Title: Proteins co-purifying with wild-type TRIM25 versus a TRIM25-knockout control in human 293T cells 6 h after Sindbis virus infection

TRIM25 is an E3 ubiquitin ligase whose catalytic activity is needed to restrict alphaviruses such as Sindbis virus. TRIM25-knockout 293T cells reconstituted with doxycycline-inducible wild-type TRIM25 were infected with Sindbis virus for 6 hours. TRIM25 was then immunoprecipitated from them and from infected unreconstituted knockout cells, which serve as a background control.

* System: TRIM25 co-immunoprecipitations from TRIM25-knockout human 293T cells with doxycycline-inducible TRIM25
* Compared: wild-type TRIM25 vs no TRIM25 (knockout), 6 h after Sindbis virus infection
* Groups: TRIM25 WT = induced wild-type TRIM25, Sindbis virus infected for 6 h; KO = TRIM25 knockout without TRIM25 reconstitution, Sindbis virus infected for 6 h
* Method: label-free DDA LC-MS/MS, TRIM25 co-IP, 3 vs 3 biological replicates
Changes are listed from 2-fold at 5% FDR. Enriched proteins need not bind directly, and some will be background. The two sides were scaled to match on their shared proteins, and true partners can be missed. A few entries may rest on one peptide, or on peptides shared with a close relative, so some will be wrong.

Of 781 proteins tested, 2 were enriched.

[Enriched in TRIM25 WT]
{"Gene name": "TRIM25", "Description": "E3 ubiquitin/ISG15 ligase TRIM25", "Fold": "3300-fold", "Same direction in": "3/3"}
{"Gene name": "G3BP2", "Description": "Ras GTPase-activating protein-binding protein 2", "Fold": "140-fold", "Same direction in": "3/3"}

Apart from the bait, the stress granule protein G3BP2 is clearly enriched at this early time of infection.